## RUFY3 (Protein RUFY3), Homo sapiens (entries 1 to 196 of 392)

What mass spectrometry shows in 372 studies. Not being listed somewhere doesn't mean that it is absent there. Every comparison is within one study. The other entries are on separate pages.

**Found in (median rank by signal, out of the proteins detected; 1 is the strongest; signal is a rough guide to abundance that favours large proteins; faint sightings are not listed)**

iPSC-derived neural cells: rank 230 of 8300 (1 study)
iPSC-derived dopaminergic neurons: rank 240 of 8800 (1 study)
midbrain organoids: rank 240 of 4400 (2 studies, 160 to 320)
iPSC-derived neurons: rank 330 of 6900 (5 studies, 150 to 2500)
iPSC-derived neuronal cells: rank 350 of 7600 (1 study)
cortical organoids: rank 280 of 4800 (5 studies, 160 to 690)
cortical neurons: rank 200 of 2200 (1 study)
neurons: rank 320 of 5800 (1 study)
double-positive cells: rank 340 of 5800 (1 study)
induced neurons: rank 350 of 5900 (5 studies, 200 to 770)
prefrontal cortex: rank 340 of 5000 (2 studies, 260 to 420)
dentate gyrus: rank 340 of 4900 (1 study)
temporal cortex: rank 360 of 4800 (2 studies, 280 to 440)
iPSC-derived cortical neurons: rank 390 of 5500 (2 studies, 220 to 560)
pluripotent stem cell-derived neurons: rank 360 of 4100 (1 study)
cortical plate: rank 300 of 2600 (1 study)
iPSC-derived midbrain dopaminergic neurons: rank 500 of 6800 (2 studies, 280 to 720)
MAST109 cells: rank 650 of 8700 (1 study)
premotor cortex: rank 420 of 3700 (1 study)
cerebral cortex: rank 480 of 4600 (6 studies, 290 to 1300)
sensorimotor cortex: rank 420 of 3200 (1 study)
substantia nigra: rank 420 of 3200 (4 studies, 280 to 820)
middle temporal gyrus: rank 450 of 3200 (1 study)
brain: rank 540 of 4700 (5 studies, 430 to 840)
white matter: rank 360 of 2000 (6 studies, 230 to 430)
differentiated neural progenitor cells: rank 660 of 5900 (1 study)
Purkinje cells: rank 520 of 3400 (1 study)
parietal cortex: rank 540 of 3700 (1 study)
cerebral organoids: rank 670 of 5700 (8 studies, middle half 500 to 1100)
temporal lobe: rank 570 of 3800 (1 study)
amygdala: rank 390 of 1700 (1 study)
KCNR cells: rank 900 of 8700 (1 study)
hippocampus: rank 630 of 4100 (4 studies, 270 to 1900)
LGG275 astrocytoma cells: rank 720 of 5300 (1 study)
brain organoids (Homo sapiens with Oropouche virus): rank 720 of 5200 (1 study)
occipital cortex: rank 630 of 3800 (1 study)
glioblastoma cells: rank 870 of 6400 (5 studies, 250 to 3200)
motor cortex: rank 620 of 3000 (1 study)
brain parenchyma: rank 280 of 570 (1 study)
medulla oblongata: rank 650 of 2900 (1 study)
medulloblastoma: rank 1100 of 7700 (2 studies, 600 to 1500)
telencephalic organoids: rank 940 of 5900 (1 study)
dorsolateral prefrontal cortex: rank 650 of 2800 (1 study)
frontal cortex: rank 740 of 3700 (5 studies, 560 to 1200)
Mast97 cells: rank 1200 of 8700 (1 study)
brainstem: rank 810 of 4000 (1 study)
NBL-S cells: rank 820 of 3900 (1 study)
frontal lobe: rank 730 of 3000 (1 study)
cerebellum: rank 830 of 3700 (5 studies, 650 to 980)
subplate: rank 420 of 830 (1 study)
neural progenitor cells: rank 1100 of 5700 (5 studies, 740 to 3000)
iPSC-derived astrocytes (Homo sapiens with JC polyomavirus): rank 1300 of 7600 (1 study)
striatum: rank 440 of 840 (1 study)
high-grade glioma: rank 910 of 3500 (2 studies, 880 to 940)
olfactory bulb: rank 850 of 3000 (2 studies, 500 to 1200)
cerebellar white matter: rank 460 of 890 (1 study)
retina: rank 1000 of 4100 (2 studies, 640 to 1400)
lateral ganglionic eminence: rank 440 of 770 (1 study)
diffuse intrinsic pontine glioma cells: rank 810 of 2600 (1 study)
differentiated neurons: rank 910 of 3200 (1 study)
GSC456 glioblastoma stem cells: rank 1300 of 7000 (1 study)
OCI-Ly1 cells: rank 1500 of 7900 (1 study)
spinal cord: rank 480 of 820 (1 study)
medulloblastoma tumor: rank 1600 of 8300 (1 study)
glioblastoma tumor: rank 960 of 3100 (1 study)
cerebellar cortex: rank 590 of 1100 (2 studies, 460 to 710)
pheochromocytoma cells: rank 1100 of 3600 (1 study)
SH-SY5Y cells: rank 1700 of 7500 (13 studies, middle half 1100 to 2200)
skeletal muscle organoids: rank 600 of 920 (1 study)
JJN-3 cells: rank 1800 of 8400 (1 study)
paraganglioma: rank 1200 of 3500 (1 study)
differentiated SH-SY5Y cells: rank 730 of 1300 (1 study)
neural stem cells: rank 1900 of 8400 (2 studies, 1300 to 2600)
NB1 cells: rank 2000 of 8300 (2 studies, 720 to 3300)
pleura: rank 1600 of 5500 (1 study)
hippocampal graft (Homo sapiens with Mus musculus): rank 1900 of 7600 (1 study)
stem cell-derived islets: rank 1500 of 4700 (1 study)
T-ALL cells: rank 2000 of 7500 (1 study)
neural stem cell spheroids: rank 1200 of 2600 (1 study)
ReN-derived astrocytes: rank 1200 of 2300 (1 study)
retinal pigment epithelium: rank 2000 of 7100 (1 study)
trigeminal ganglion: rank 1200 of 2300 (1 study)
OPM-2 cells: rank 2300 of 8100 (1 study)
mature monocyte-derived dendritic cells (Homo sapiens with human herpesvirus 1): rank 1600 of 3800 (1 study)
NCI-H929 cells: rank 2500 of 8500 (1 study)
entorhinal cortex: rank 1900 of 4800 (1 study)
monocyte-derived mature dendritic cells (Homo sapiens with Human alphaherpesvirus 1): rank 1700 of 3900 (1 study)
CA1 region of hippocampus: rank 2000 of 5300 (1 study)
TT cells: rank 2500 of 8100 (1 study)
hESC-derived organoids: rank 2400 of 7200 (1 study)
pancreatic neuroendocrine neoplasm: rank 2400 of 7000 (1 study)
HFFF-TERT fibroblasts (Homo sapiens with human cytomegalovirus): rank 2200 of 5800 (1 study)
embryoid bodies: rank 2500 of 7200 (1 study)
dermal fibroblasts: rank 2300 of 5700 (3 studies, 670 to 4100)
germinal vesicle oocytes: rank 2400 of 6000 (1 study)
brainstem organoids: rank 1700 of 3000 (1 study)
iPSC-derived astrocytes: rank 2500 of 6800 (3 studies, 1400 to 4500)
iPSC-derived retinal pigment epithelium: rank 2700 of 7600 (1 study)
KG-1a cells: rank 2400 of 6000 (1 study)
coronary artery smooth muscle cells: rank 2000 of 4000 (1 study)
monocyte-derived mature dendritic cells: rank 2000 of 3900 (1 study)
ventricular zone: rank 1600 of 2600 (1 study)
MRC-5 cells: rank 2500 of 5900 (1 study)
2-cell embryo: rank 2600 of 6100 (1 study)
perirhinal cortex: rank 2300 of 4900 (1 study)
foreskin fibroblasts: rank 2800 of 7200 (1 study)
IMR-32 cells: rank 1900 of 3200 (1 study)
SK-MEL-28 cells: rank 3400 of 11000 (1 study)
MRC-5 cells (Homo sapiens with Simian adenovirus Y25 with Severe acute respiratory syndrome coronavirus 2): rank 2600 of 5900 (1 study)
colon: rank 1900 of 3100 (2 studies, 800 to 3000)
RC-K8 cells: rank 3000 of 7800 (1 study)
hCMEC/D3 cells: rank 2500 of 5500 (2 studies, 170 to 4800)
monocyte-derived mature dendritic cells (Homo sapiens with Human alphaherpesvirus 2): rank 2100 of 3900 (1 study)
CHME3 cells: rank 2100 of 3800 (1 study)
fibroblasts (Homo sapiens with Murine respirovirus): rank 2900 of 7300 (1 study)
LP-1 cells: rank 3100 of 8100 (1 study)
IMR-90 cells: rank 3000 of 7500 (1 study)
HFFF2 cells: rank 2900 of 6700 (1 study)
SK-N-BE(2)-C cells: rank 2400 of 4700 (1 study)
testis: rank 2700 of 5700 (1 study)
SK-N-SH cells: rank 2100 of 3300 (1 study)
craniopharyngioma: rank 2200 of 3600 (1 study)
BE(2)-C cells: rank 3100 of 7400 (1 study)
pancreatic islets: rank 3000 of 6900 (1 study)
mature monocyte-derived dendritic cells: rank 2300 of 3800 (1 study)
kidney tubular epithelial cells: rank 3600 of 9200 (1 study)
fibroblasts: rank 3100 of 7000 (2 studies, 2900 to 3300)
D283 Med cells: rank 3700 of 9600 (1 study)
mammary xenograft tumor (Homo sapiens with Mus musculus): rank 3400 of 8100 (1 study)
renal proximal tubular epithelial cells: rank 3300 of 7500 (1 study)
SK-N-SH cells (Homo sapiens with Japanese encephalitis virus): rank 2200 of 3200 (1 study)
mature monocyte-derived dendritic cells (Homo sapiens with human herpesvirus 2): rank 2400 of 3800 (1 study)
kidney tubules: rank 2700 of 5000 (1 study)
SK-N-SH cells (Homo sapiens with Severe acute respiratory syndrome coronavirus 2): rank 2700 of 4600 (1 study)
MM.1S cells: rank 3200 of 6400 (6 studies, 1500 to 3700)
adrenal gland: rank 3300 of 6900 (2 studies, 3200 to 3400)
renal proximal tubular epithelial cells (Homo sapiens with BK polyomavirus): rank 3500 of 7500 (1 study)
MOLT-4 cells: rank 3000 of 5600 (2 studies, 2900 to 3000)
ARPE-19 cells: rank 3300 of 6600 (2 studies, 3200 to 3300)
SK-N-BE(2) cells: rank 3300 of 6800 (2 studies, 2500 to 4100)
teratoma: rank 2400 of 3400 (1 study)
skin organoid epidermis: rank 3400 of 7100 (1 study)
organotypic epidermis: rank 3300 of 6700 (1 study)
kidney: rank 3300 of 6400 (1 study)
LS180 cells: rank 4300 of 11000 (1 study)
melanoma cells: rank 3700 of 7400 (1 study)
esophagus: rank 3400 of 6000 (1 study)
SEM cells: rank 3900 of 8100 (1 study)
AMO-1 cells: rank 3100 of 5300 (1 study)
mesenchymal stem cells: rank 3600 of 6900 (2 studies, 2400 to 4900)
metastatic pancreatic ductal adenocarcinoma tumor: rank 3700 of 7000 (1 study)
Jurkat cells: rank 3800 of 7500 (9 studies, middle half 3100 to 4200)
monocyte-derived macrophages: rank 3400 of 5900 (3 studies, 3100 to 4700)
anterior lens capsule: rank 3300 of 5500 (1 study)
U2OS cells: rank 4100 of 8300 (4 studies, 3400 to 4800)
Hs 578T cells: rank 3400 of 5500 (1 study)
SaOS-2 cells: rank 3800 of 7000 (1 study)
mesangial cells: rank 3800 of 6800 (1 study)
prostate cancer organoids: rank 3900 of 7100 (1 study)
U-87 MG cells: rank 4100 of 7900 (2 studies, 3800 to 4400)
iPSC-derived microglia: rank 3800 of 6700 (2 studies, 3500 to 4100)
heart left ventricle: rank 3400 of 5500 (1 study)
pancreatic tumor: rank 4200 of 8200 (2 studies)
embryonic stem cells: rank 4200 of 8100 (2 studies, 3800 to 4700)
TIG-3 cells: rank 3800 of 6700 (1 study)
synovial fibroblasts: rank 3600 of 6000 (1 study)
Huh7 cells: rank 4500 of 9000 (4 studies, 4300 to 4800)
HEK293T cells: rank 4100 of 7300 (14 studies, middle half 3900 to 4400)
urothelial cells (Homo sapiens with BK polyomavirus): rank 4200 of 7500 (1 study)
HFFF2 cells (Homo sapiens with Human betaherpesvirus 5): rank 4000 of 6800 (1 study)
liver: rank 4100 of 7000 (3 studies, 3700 to 4400)
K562 cells: rank 4100 of 7000 (13 studies, middle half 3700 to 4300)
Merkel cell carcinoma xenograft tumor (Homo sapiens with Mus musculus): rank 5000 of 11000 (1 study)
bone marrow mesenchymal stromal cells: rank 3700 of 5800 (1 study)
hTERT RPE-1 cells: rank 4300 of 7800 (2 studies, 3900 to 4700)
urothelial cells: rank 4200 of 7500 (1 study)
U251 cells: rank 4000 of 6600 (2 studies, 2900 to 5200)
lentoid bodies: rank 4600 of 8700 (1 study)
iPSC-derived cardiac cells: rank 4100 of 6800 (1 study)
Flp-In 293 cells: rank 4300 of 7700 (1 study)
head and neck squamous cell carcinoma tumor: rank 4800 of 9200 (1 study)
soleus muscle: rank 3800 of 5800 (1 study)
iPSC-derived cardiomyocytes: rank 4800 of 8800 (2 studies, 3700 to 5800)
cultured adipocytes: rank 3900 of 6000 (1 study)
valve interstitial cells: rank 4500 of 7600 (1 study)
HEK293 cells: rank 4500 of 7700 (14 studies, middle half 3800 to 4900)
NALM-6 cells: rank 4700 of 8100 (1 study)
synovial membrane: rank 4300 of 7000 (1 study)
trophectoderm-like cells: rank 4800 of 8600 (1 study)
LM2 cells: rank 4400 of 7400 (1 study)
Kasumi-1 cells: rank 4000 of 5900 (1 study)
RKO cells: rank 4400 of 7000 (1 study)
MCF-7 cells: rank 4100 of 6100 (2 studies, 3400 to 4800)
LNCaP cells: rank 4900 of 8800 (1 study)
1BR3-hTERT cells: rank 4500 of 7400 (1 study)
cardiac organoids: rank 4300 of 6600 (1 study)